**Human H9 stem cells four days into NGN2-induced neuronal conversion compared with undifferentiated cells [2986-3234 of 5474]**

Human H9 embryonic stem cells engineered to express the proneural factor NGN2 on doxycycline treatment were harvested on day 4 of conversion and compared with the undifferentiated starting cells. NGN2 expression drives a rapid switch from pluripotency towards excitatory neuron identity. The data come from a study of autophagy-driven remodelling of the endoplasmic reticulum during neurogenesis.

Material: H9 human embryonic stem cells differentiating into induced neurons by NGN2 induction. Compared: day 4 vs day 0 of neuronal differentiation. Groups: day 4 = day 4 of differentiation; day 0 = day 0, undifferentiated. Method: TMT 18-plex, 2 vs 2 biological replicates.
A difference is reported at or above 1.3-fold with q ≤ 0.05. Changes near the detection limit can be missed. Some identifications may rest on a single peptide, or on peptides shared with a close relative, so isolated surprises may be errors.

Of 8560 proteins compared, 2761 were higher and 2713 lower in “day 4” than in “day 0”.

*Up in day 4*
  FLVCR2 – Choline/ethanolamine transporter FLVCR2 [Q9UPI3]	1.8x, 2/2 agree
  TIGD2 – Tigger transposable element-derived protein 2 [Q4W5G0]	1.8x, 2/2 agree
  MED13 – Mediator of RNA polymerase II transcription subunit 13 [Q9UHV7]	1.8x, 2/2 agree
  NECAP1 – Adaptin ear-binding coat-associated protein 1 [Q8NC96]	1.8x, 2/2 agree
  RFX3 – Transcription factor RFX3 [P48380]	1.8x, 2/2 agree
  GPHN – Gephyrin [Q9NQX3]	1.8x, 2/2 agree
  CHCHD4 – Mitochondrial intermembrane space import and assembly protein 40 [Q8N4Q1]	1.8x, 2/2 agree
  PARVA – Alpha-parvin [Q9NVD7]	1.8x, 2/2 agree
  DMWD – Dystrophia myotonica WD repeat-containing protein [Q09019]	1.8x, 2/2 agree
  OPTN – Optineurin [Q96CV9]	1.8x, 2/2 agree
  MICAL3 – [F-actin]-monooxygenase MICAL3 [Q7RTP6]	1.8x, 2/2 agree
  CDH24 – Cadherin-24 [Q86UP0]	1.8x, 2/2 agree
  ACOX3 – Peroxisomal acyl-coenzyme A oxidase 3 [O15254]	1.8x, 2/2 agree
  MACF1 – Microtubule-actin cross-linking factor 1, isoforms 1/2/3/4/5 [Q9UPN3]	1.8x, 2/2 agree
  NCR3LG1 – Natural cytotoxicity triggering receptor 3 ligand 1 [Q68D85]	1.8x, 2/2 agree
  GNB2 – Guanine nucleotide-binding protein G(I)/G(S)/G(T) subunit beta-2 [P62879]	1.8x, 2/2 agree
  MECR – Enoyl-[acyl-carrier-protein] reductase, mitochondrial [Q9BV79]	1.8x, 2/2 agree
  NCS1 – Neuronal calcium sensor 1 [P62166]	1.8x, 2/2 agree
  NKIRAS2 – NF-kappa-B inhibitor-interacting Ras-like protein 2 [Q9NYR9]	1.8x, 2/2 agree
  ASIC1 – Acid-sensing ion channel 1 [P78348]	1.8x, 2/2 agree
  PPP1R8 – Nuclear inhibitor of protein phosphatase 1 [Q12972]	1.8x, 2/2 agree
  SLC35B4 – Nucleotide sugar transporter SLC35B4 [Q969S0]	1.8x, 2/2 agree
  GANC – Neutral alpha-glucosidase C [Q8TET4]	1.8x, 2/2 agree
  TANC1 – Protein TANC1 [Q9C0D5]	1.8x, 2/2 agree
  NFATC3 – Nuclear factor of activated T-cells, cytoplasmic 3 [Q12968]	1.8x, 2/2 agree
  ADCK1 – AarF domain-containing protein kinase 1 [Q86TW2]	1.8x, 2/2 agree
  PARP16 – Protein mono-ADP-ribosyltransferase PARP16 [Q8N5Y8]	1.8x, 2/2 agree
  MTX3 – Metaxin-3 [Q5HYI7]	1.8x, 2/2 agree
  AMIGO1 – Amphoterin-induced protein 1 [Q86WK6]	1.8x, 2/2 agree
  MAP4K5 – Mitogen-activated protein kinase kinase kinase kinase 5 [Q9Y4K4]	1.8x, 2/2 agree
  DENND5A – DENN domain-containing protein 5A [Q6IQ26]	1.8x, 2/2 agree
  LIMS1 – LIM and senescent cell antigen-like-containing domain protein 1 [P48059]	1.8x, 2/2 agree
  MTHFD2L – Bifunctional methylenetetrahydrofolate dehydrogenase/cyclohydrolase 2, mitochondrial [Q9H903]	1.8x, 2/2 agree
  WDR47 – WD repeat-containing protein 47 [O94967]	1.8x, 2/2 agree
  DNM2 – Dynamin-2 [P50570]	1.8x, 2/2 agree
  ITSN2 – Intersectin-2 [Q9NZM3]	1.8x, 2/2 agree
  ACTMAP – Actin maturation protease [Q5BKX5]	1.8x, 2/2 agree
  SIRT4 – NAD-dependent protein lipoamidase sirtuin-4, mitochondrial [Q9Y6E7]	1.8x, 2/2 agree
  DEPTOR – DEP domain-containing mTOR-interacting protein [Q8TB45]	1.8x, 2/2 agree
  ARHGAP5 – Rho GTPase-activating protein 5 [Q13017]	1.8x, 2/2 agree
  ASRGL1 – Isoaspartyl peptidase/L-asparaginase [Q7L266]	1.8x, 2/2 agree
  BRSK2 – Serine/threonine-protein kinase BRSK2 [Q8IWQ3]	1.8x, 2/2 agree
  ENGASE – Cytosolic endo-beta-N-acetylglucosaminidase [Q8NFI3]	1.8x, 2/2 agree
  GDF11 – Growth/differentiation factor 11 [O95390]	1.8x, 2/2 agree
  DCTN3 – Dynactin subunit 3 [O75935]	1.8x, 2/2 agree
  SPTAN1 – Spectrin alpha chain, non-erythrocytic 1 [Q13813]	1.8x, 2/2 agree
  MIB1 – E3 ubiquitin-protein ligase MIB1 [Q86YT6]	1.8x, 2/2 agree
  LPIN1 – Phosphatidate phosphatase LPIN1 [Q14693]	1.8x, 2/2 agree
  HACE1 – E3 ubiquitin-protein ligase HACE1 [Q8IYU2]	1.8x, 2/2 agree
  FRRS1 – Ferric-chelate reductase 1 [Q6ZNA5]	1.8x, 2/2 agree
  KYAT3 – Kynurenine--oxoglutarate transaminase 3 [Q6YP21]	1.8x, 2/2 agree
  UBP1 – Upstream-binding protein 1 [Q9NZI7]	1.8x, 2/2 agree
  PBX2 – Pre-B-cell leukemia transcription factor 2 [P40425]	1.8x, 2/2 agree
  DENND3 – DENN domain-containing protein 3 [A2RUS2]	1.8x, 2/2 agree
  VPS25 – Vacuolar protein-sorting-associated protein 25 [Q9BRG1]	1.8x, 2/2 agree
  MYCBP2 – E3 ubiquitin-protein ligase MYCBP2 [O75592]	1.8x, 2/2 agree
  EOLA2 – Protein EOLA2 [Q96DE9]	1.8x, 2/2 agree
  UVSSA – UV-stimulated scaffold protein A [Q2YD98]	1.8x, 2/2 agree
  COPE – Coatomer subunit epsilon [O14579]	1.8x, 2/2 agree
  CPEB4 – Cytoplasmic polyadenylation element-binding protein 4 [Q17RY0]	1.8x, 2/2 agree
  ATP2B2 – Plasma membrane calcium-transporting ATPase 2 [Q01814]	1.8x, 2/2 agree
  CTDNEP1 – CTD nuclear envelope phosphatase 1 [O95476]	1.8x, 2/2 agree
  MEPCE – 7SK snRNA methylphosphate capping enzyme [Q7L2J0]	1.8x, 2/2 agree
  CMTR2 – Cap-specific mRNA (nucleoside-2'-O-)-methyltransferase 2 [Q8IYT2]	1.8x, 2/2 agree
  GGT7 – Glutathione hydrolase 7 [Q9UJ14]	1.8x, 2/2 agree
  RBM4B – RNA-binding protein 4B [Q9BQ04]	1.8x, 2/2 agree
  TCP11L1 – T-complex protein 11-like protein 1 [Q9NUJ3]	1.8x, 2/2 agree
  ZNF627 – Zinc finger protein 627 [Q7L945]	1.8x, 2/2 agree
  FBXO3 – F-box only protein 3 [Q9UK99]	1.8x, 2/2 agree
  TWF1 – Twinfilin-1 [Q12792]	1.8x, 2/2 agree
  BPNT1 – 3'(2'),5'-bisphosphate nucleotidase 1 [O95861]	1.8x, 2/2 agree
  GNPTG – N-acetylglucosamine-1-phosphotransferase subunit gamma [Q9UJJ9]	1.8x, 2/2 agree
  RAD51C – DNA repair protein RAD51 homolog 3 [O43502]	1.8x, 2/2 agree
  FAM98C – Protein FAM98C [Q17RN3]	1.8x, 2/2 agree
  SNX4 – Sorting nexin-4 [O95219]	1.8x, 2/2 agree
  ERH – Enhancer of rudimentary homolog [P84090]	1.8x, 2/2 agree
  COL4A2 – Collagen alpha-2(IV) chain [P08572]	1.8x, 2/2 agree
  TJP1 – Tight junction protein 1 [Q07157]	1.8x, 2/2 agree
  TTC8 – Tetratricopeptide repeat protein 8 [Q8TAM2]	1.8x, 2/2 agree
  DOCK7 – Dedicator of cytokinesis protein 7 [Q96N67]	1.8x, 2/2 agree
  MYEF2 – Myelin expression factor 2 [Q9P2K5]	1.8x, 2/2 agree
  BICC1 – Protein bicaudal C homolog 1 [Q9H694]	1.8x, 2/2 agree
  GPC2 – Glypican-2 [Q8N158]	1.8x, 2/2 agree
  CRTAC1 – Cartilage acidic protein 1 [Q9NQ79]	1.8x, 2/2 agree
  NF2 – Merlin [P35240]	1.8x, 2/2 agree
  PRDX1 – Peroxiredoxin-1 [Q06830]	1.8x, 2/2 agree
  HEXA – Beta-hexosaminidase subunit alpha [P06865]	1.8x, 2/2 agree
  EEA1 – Early endosome antigen 1 [Q15075]	1.8x, 2/2 agree
  ETHE1 – Persulfide dioxygenase ETHE1, mitochondrial [O95571]	1.8x, 2/2 agree
  TBC1D5 – TBC1 domain family member 5 [Q92609]	1.8x, 2/2 agree
  ACTR10 – Actin-related protein 10 [Q9NZ32]	1.8x, 2/2 agree
  IPO13 – Importin-13 [O94829]	1.8x, 2/2 agree
  BPNT2 – Golgi-resident adenosine 3',5'-bisphosphate 3'-phosphatase [Q9NX62]	1.8x, 2/2 agree
  HIBADH – 3-hydroxyisobutyrate dehydrogenase, mitochondrial [P31937]	1.8x, 2/2 agree
  AP1S1 – AP-1 complex subunit sigma-1A [P61966]	1.8x, 2/2 agree
  SLC27A1 – Long-chain fatty acid transport protein 1 [Q6PCB7]	1.8x, 2/2 agree
  STAMBPL1 – AMSH-like protease [Q96FJ0]	1.8x, 2/2 agree
  VIPAS39 – Spermatogenesis-defective protein 39 homolog [Q9H9C1]	1.8x, 2/2 agree
  TBPL1 – TATA box-binding protein-like 1 [P62380]	1.8x, 2/2 agree
  ACAD10 – Acyl-CoA dehydrogenase family member 10 [Q6JQN1]	1.8x, 2/2 agree
  UBQLN4 – Ubiquilin-4 [Q9NRR5]	1.8x, 2/2 agree
  TATDN3 – Deoxyribonuclease TATDN3 [Q17R31]	1.8x, 2/2 agree
  PREP – Prolyl endopeptidase [P48147]	1.8x, 2/2 agree
  LRIG3 – Leucine-rich repeats and immunoglobulin-like domains protein 3 [Q6UXM1]	1.8x, 2/2 agree
  NPEPPS – Puromycin-sensitive aminopeptidase [P55786]	1.8x, 2/2 agree
  STK3 – Serine/threonine-protein kinase 3 [Q13188]	1.8x, 2/2 agree
  AKAP7 – A-kinase anchor protein 7 isoform gamma [Q9P0M2]	1.8x, 2/2 agree
  EFNB3 – Ephrin-B3 [Q15768]	1.8x, 2/2 agree
  DBNL – Drebrin-like protein [Q9UJU6]	1.7x, 2/2 agree
  ECI1 – Enoyl-CoA delta isomerase 1, mitochondrial [P42126]	1.7x, 2/2 agree
  RABGGTA – Geranylgeranyl transferase type-2 subunit alpha [Q92696]	1.7x, 2/2 agree
  ITGA1 – Integrin alpha-1 [P56199]	1.7x, 2/2 agree
  SLC25A15 – Mitochondrial ornithine transporter 1 [Q9Y619]	1.7x, 2/2 agree
  ABCC10 – ATP-binding cassette sub-family C member 10 [Q5T3U5]	1.7x, 2/2 agree
  FAM110B – Protein FAM110B [Q8TC76]	1.7x, 2/2 agree
  HABP4 – Intracellular hyaluronan-binding protein 4 [Q5JVS0]	1.7x, 2/2 agree
  PCDH19 – Protocadherin-19 [Q8TAB3]	1.7x, 2/2 agree
  APBA2 – Amyloid-beta A4 precursor protein-binding family A member 2 [Q99767]	1.7x, 2/2 agree
  SPIN3 – Spindlin-3 [Q5JUX0]	1.7x, 2/2 agree
  ASAP2 – Arf-GAP with SH3 domain, ANK repeat and PH domain-containing protein 2 [O43150]	1.7x, 2/2 agree
  UBAC1 – Ubiquitin-associated domain-containing protein 1 [Q9BSL1]	1.7x, 2/2 agree
  SESN2 – Sestrin-2 [P58004]	1.7x, 2/2 agree
  C6orf136 – Uncharacterized protein C6orf136 [Q5SQH8]	1.7x, 2/2 agree
  RRAGB – Ras-related GTP-binding protein B [Q5VZM2]	1.7x, 2/2 agree

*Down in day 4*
  RPL28 – Large ribosomal subunit protein eL28 [P46779]	1.7x, 2/2 agree
  TENT2 – Poly(A) RNA polymerase GLD2 [Q6PIY7]	1.7x, 2/2 agree
  GEMIN6 – Gem-associated protein 6 [Q8WXD5]	1.7x, 2/2 agree
  GIPC1 – PDZ domain-containing protein GIPC1 [O14908]	1.7x, 2/2 agree
  SDF2L1 – Stromal cell-derived factor 2-like protein 1 [Q9HCN8]	1.7x, 2/2 agree
  RPL13 – Large ribosomal subunit protein eL13 [P26373]	1.7x, 2/2 agree
  MAP9 – Microtubule-associated protein 9 [Q49MG5]	1.7x, 2/2 agree
  CDK7 – Cyclin-dependent kinase 7 [P50613]	1.7x, 2/2 agree
  RPL30 – Large ribosomal subunit protein eL30 [P62888]	1.7x, 2/2 agree
  CBL – E3 ubiquitin-protein ligase CBL [P22681]	1.7x, 2/2 agree
  CASKIN2 – Caskin-2 [Q8WXE0]	1.7x, 2/2 agree
  GCLM – Glutamate--cysteine ligase regulatory subunit [P48507]	1.7x, 2/2 agree
  GNL2 – Nucleolar GTP-binding protein 2 [Q13823]	1.7x, 2/2 agree
  ZNF689 – Zinc finger protein 689 [Q96CS4]	1.7x, 2/2 agree
  DDX51 – ATP-dependent RNA helicase DDX51 [Q8N8A6]	1.7x, 2/2 agree
  HECW1 – E3 ubiquitin-protein ligase HECW1 [Q76N89]	1.7x, 2/2 agree
  PKN3 – Serine/threonine-protein kinase N3 [Q6P5Z2]	1.7x, 2/2 agree
  DENR – Density-regulated protein [O43583]	1.7x, 2/2 agree
  IRF2 – Interferon regulatory factor 2 [P14316]	1.7x, 2/2 agree
  NCBP2AS2 – Protein NCBP2AS2 [Q69YL0]	1.7x, 2/2 agree
  PIH1D1 – PIH1 domain-containing protein 1 [Q9NWS0]	1.7x, 2/2 agree
  STX4 – Syntaxin-4 [Q12846]	1.7x, 2/2 agree
  MAP3K5 – Mitogen-activated protein kinase kinase kinase 5 [Q99683]	1.7x, 2/2 agree
  STK35 – Serine/threonine-protein kinase 35 [Q8TDR2]	1.7x, 2/2 agree
  TARBP1 – tRNA (guanosine(18)-2'-O)-methyltransferase TARBP1 [Q13395]	1.7x, 2/2 agree
  ARHGAP1 – Rho GTPase-activating protein 1 [Q07960]	1.7x, 2/2 agree
  RPS10 – Small ribosomal subunit protein eS10 [P46783]	1.7x, 2/2 agree
  RPS28 – Small ribosomal subunit protein eS28 [P62857]	1.7x, 2/2 agree
  MCM7 – DNA replication licensing factor MCM7 [P33993]	1.7x, 2/2 agree
  RMI1 – RecQ-mediated genome instability protein 1 [Q9H9A7]	1.7x, 2/2 agree
  DESI2 – Deubiquitinase DESI2 [Q9BSY9]	1.7x, 2/2 agree
  FOXP1 – Forkhead box protein P1 [Q9H334]	1.7x, 2/2 agree
  TMX2 – Thioredoxin-related transmembrane protein 2 [Q9Y320]	1.7x, 2/2 agree
  TBRG4 – FAST kinase domain-containing protein 4 [Q969Z0]	1.7x, 2/2 agree
  TUBD1 – Tubulin delta chain [Q9UJT1]	1.7x, 2/2 agree
  PALD1 – Paladin [Q9ULE6]	1.7x, 2/2 agree
  PPA1 – Inorganic pyrophosphatase [Q15181]	1.7x, 2/2 agree
  RPS3 – Small ribosomal subunit protein uS3 [P23396]	1.7x, 2/2 agree
  NDRG4 – Protein NDRG4 [Q9ULP0]	1.7x, 2/2 agree
  PPP2R5A – Serine/threonine-protein phosphatase 2A 56 kDa regulatory subunit alpha isoform [Q15172]	1.7x, 2/2 agree
  RPLP0 – Large ribosomal subunit protein uL10 [P05388]	1.7x, 2/2 agree
  TOP1 – DNA topoisomerase 1 [P11387]	1.7x, 2/2 agree
  KIAA1549L – UPF0606 protein KIAA1549L [Q6ZVL6]	1.7x, 2/2 agree
  RPS17 – Small ribosomal subunit protein eS17 [P08708]	1.7x, 2/2 agree
  STXBP4 – Syntaxin-binding protein 4 [Q6ZWJ1]	1.7x, 2/2 agree
  MAT2A – S-adenosylmethionine synthase isoform type-2 [P31153]	1.7x, 2/2 agree
  USP14 – Ubiquitin carboxyl-terminal hydrolase 14 [P54578]	1.7x, 2/2 agree
  STEAP2 – Metalloreductase STEAP2 [Q8NFT2]	1.7x, 2/2 agree
  STRAP – Serine-threonine kinase receptor-associated protein [Q9Y3F4]	1.7x, 2/2 agree
  LDHA – L-lactate dehydrogenase A chain [P00338]	1.7x, 2/2 agree
  UBR5 – E3 ubiquitin-protein ligase UBR5 [O95071]	1.7x, 2/2 agree
  H3BN98 – readthrough, 40S ribosomal protein S15a	1.7x, 2/2 agree
  CTNNBIP1 – Beta-catenin-interacting protein 1 [Q9NSA3]	1.7x, 2/2 agree
  PNN – Pinin [Q9H307]	1.7x, 2/2 agree
  VAT1 – Synaptic vesicle membrane protein VAT-1 homolog [Q99536]	1.7x, 2/2 agree
  CDKAL1 – Threonylcarbamoyladenosine tRNA methylthiotransferase [Q5VV42]	1.7x, 2/2 agree
  CTU2 – Cytoplasmic tRNA 2-thiolation protein 2 [Q2VPK5]	1.7x, 2/2 agree
  NUMB – Protein numb homolog [P49757]	1.7x, 2/2 agree
  FBXO21 – F-box only protein 21 [O94952]	1.7x, 2/2 agree
  FOXM1 – Forkhead box protein M1 [Q08050]	1.7x, 2/2 agree
  RPL26L1 – Ribosomal protein uL24-like [Q9UNX3]	1.7x, 2/2 agree
  HSP90AA1 – Heat shock protein HSP 90-alpha [P07900]	1.7x, 2/2 agree
  NBEA – Neurobeachin [Q8NFP9]	1.7x, 2/2 agree
  CDK18 – Cyclin-dependent kinase 18 [Q07002]	1.7x, 2/2 agree
  MRRF – Ribosome-recycling factor, mitochondrial [Q96E11]	1.7x, 2/2 agree
  PARD6G – Partitioning defective 6 homolog gamma [Q9BYG4]	1.7x, 2/2 agree
  CEP85 – Centrosomal protein of 85 kDa [Q6P2H3]	1.7x, 2/2 agree
  MMADHC – Cobalamin trafficking protein CblD [Q9H3L0]	1.7x, 2/2 agree
  RPS7 – Small ribosomal subunit protein eS7 [P62081]	1.7x, 2/2 agree
  NME2P1 – Putative nucleoside diphosphate kinase [O60361]	1.7x, 2/2 agree
  ATP11C – Phospholipid-transporting ATPase IG [Q8NB49]	1.7x, 2/2 agree
  CIT – Citron Rho-interacting kinase [O14578]	1.7x, 2/2 agree
  TMEM214 – Transmembrane protein 214 [Q6NUQ4]	1.7x, 2/2 agree
  PCBP3 – Poly(rC)-binding protein 3 [P57721]	1.7x, 2/2 agree
  NUDT22 – Uridine diphosphate glucose pyrophosphatase NUDT22 [Q9BRQ3]	1.7x, 2/2 agree
  FBXO9 – F-box only protein 9 [Q9UK97]	1.7x, 2/2 agree
  ARHGAP39 – Rho GTPase-activating protein 39 [Q9C0H5]	1.7x, 2/2 agree
  CSNK1D – Casein kinase I isoform delta [P48730]	1.7x, 2/2 agree
  SCG3 – Secretogranin-3 [Q8WXD2]	1.7x, 2/2 agree
  CCHCR1 – Coiled-coil alpha-helical rod protein 1 [Q8TD31]	1.7x, 2/2 agree
  MAGI1 – Membrane-associated guanylate kinase, WW and PDZ domain-containing protein 1 [Q96QZ7]	1.7x, 2/2 agree
  EGFR – Epidermal growth factor receptor [P00533]	1.7x, 2/2 agree
  FAM114A1 – Protein NOXP20 [Q8IWE2]	1.7x, 2/2 agree
  PRMT7 – Protein arginine N-methyltransferase 7 [Q9NVM4]	1.7x, 2/2 agree
  GK5 – Glycerol kinase 5 [Q6ZS86]	1.7x, 2/2 agree
  RNF111 – E3 ubiquitin-protein ligase Arkadia [Q6ZNA4]	1.7x, 2/2 agree
  RPL4 – Large ribosomal subunit protein uL4 [P36578]	1.7x, 2/2 agree
  STK24 – Serine/threonine-protein kinase 24 [Q9Y6E0]	1.7x, 2/2 agree
  DYSF – Dysferlin [O75923]	1.7x, 2/2 agree
  AMPD2 – AMP deaminase 2 [Q01433]	1.7x, 2/2 agree
  ASF1B – Histone chaperone ASF1B [Q9NVP2]	1.7x, 2/2 agree
  ZMYM6 – Zinc finger MYM-type protein 6 [O95789]	1.7x, 2/2 agree
  MINDY2 – Ubiquitin carboxyl-terminal hydrolase MINDY-2 [Q8NBR6]	1.7x, 2/2 agree
  UBE2O – (E3-independent) E2 ubiquitin-conjugating enzyme [Q9C0C9]	1.7x, 2/2 agree
  PPIG – Peptidyl-prolyl cis-trans isomerase G [Q13427]	1.7x, 2/2 agree
  PHF6 – PHD finger protein 6 [Q8IWS0]	1.7x, 2/2 agree
  DEPDC7 – DEP domain-containing protein 7 [Q96QD5]	1.7x, 2/2 agree
  FABP5 – Fatty acid-binding protein 5 [Q01469]	1.7x, 2/2 agree
  UHRF2 – E3 ubiquitin-protein ligase UHRF2 [Q96PU4]	1.7x, 2/2 agree
  MTBP – Mdm2-binding protein [Q96DY7]	1.7x, 2/2 agree
  PI4K2B – Phosphatidylinositol 4-kinase type 2-beta [Q8TCG2]	1.7x, 2/2 agree
  SAMHD1 – Deoxynucleoside triphosphate triphosphohydrolase SAMHD1 [Q9Y3Z3]	1.7x, 2/2 agree
  GMPR2 – GMP reductase 2 [Q9P2T1]	1.7x, 2/2 agree
  BFAR – Bifunctional apoptosis regulator [Q9NZS9]	1.7x, 2/2 agree
  SLC27A4 – Long-chain fatty acid transport protein 4 [Q6P1M0]	1.7x, 2/2 agree
  EHBP1 – EH domain-binding protein 1 [Q8NDI1]	1.7x, 2/2 agree
  PFAS – Phosphoribosylformylglycinamidine synthase [O15067]	1.7x, 2/2 agree
  RUNDC1 – RUN domain-containing protein 1 [Q96C34]	1.7x, 2/2 agree
  MNAT1 – CDK-activating kinase assembly factor MAT1 [P51948]	1.7x, 2/2 agree
  DLGAP1 – Disks large-associated protein 1 [O14490]	1.7x, 2/2 agree
  RPL15 – Large ribosomal subunit protein eL15 [P61313]	1.7x, 2/2 agree
  SEC24D – Protein transport protein Sec24D [O94855]	1.7x, 2/2 agree
  PIK3R4 – Phosphoinositide 3-kinase regulatory subunit 4 [Q99570]	1.7x, 2/2 agree
  STYX – Serine/threonine/tyrosine-interacting protein [Q8WUJ0]	1.7x, 2/2 agree
  UPRT – Uracil phosphoribosyltransferase homolog [Q96BW1]	1.7x, 2/2 agree
  MRM3 – rRNA methyltransferase 3, mitochondrial [Q9HC36]	1.7x, 2/2 agree
  WDR33 – pre-mRNA 3' end processing protein WDR33 [Q9C0J8]	1.7x, 2/2 agree
  ZNF48 – Zinc finger protein 48 [Q96MX3]	1.7x, 2/2 agree
  NDOR1 – NADPH-dependent diflavin oxidoreductase 1 [Q9UHB4]	1.7x, 2/2 agree
  LEMD3 – Inner nuclear membrane protein Man1 [Q9Y2U8]	1.7x, 2/2 agree
  UPF3B – Regulator of nonsense transcripts 3B [Q9BZI7]	1.7x, 2/2 agree
  LDAF1 – Lipid droplet assembly factor 1 [Q96B96]	1.7x, 2/2 agree
  TFAP4 – Transcription factor AP-4 [Q01664]	1.7x, 2/2 agree
  TOP3B – DNA topoisomerase 3-beta-1 [O95985]	1.7x, 2/2 agree
  ALDOC – Fructose-bisphosphate aldolase C [P09972]	1.7x, 2/2 agree